Escherichia coli ybbP (Uncharacterized ABC transporter permease YbbP)

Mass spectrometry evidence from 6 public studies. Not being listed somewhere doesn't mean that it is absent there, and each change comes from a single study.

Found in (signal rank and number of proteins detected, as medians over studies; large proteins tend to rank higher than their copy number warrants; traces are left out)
• cultured cells: rank 1500 of 2400 (3 studies, 1400 to 1600)

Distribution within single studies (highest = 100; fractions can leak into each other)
• fractions of cultured cells: membrane vesicles, gradient fraction 4 100, membrane vesicles, gradient fraction 3 95, membrane vesicles, gradient fraction 5 83, membrane vesicles, gradient fraction 2 69, down to membrane vesicles, gradient fraction 8 37

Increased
• biofilms of Escherichia coli strain Ec223 | TMN vs water control | 2.3-fold (n=4)
• Escherichia coli K-12 MG1655 cells grown in Gutnick minimal medium and nitrogen-starved for 24 h | sdsR deletion vs wild type | 1.4-fold (n=3)

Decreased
• uropathogenic Escherichia coli CFT073 cells grown in MOPS glucose minimal medium | aerobic vs anaerobic growth, wild type | 3.1-fold (n=3)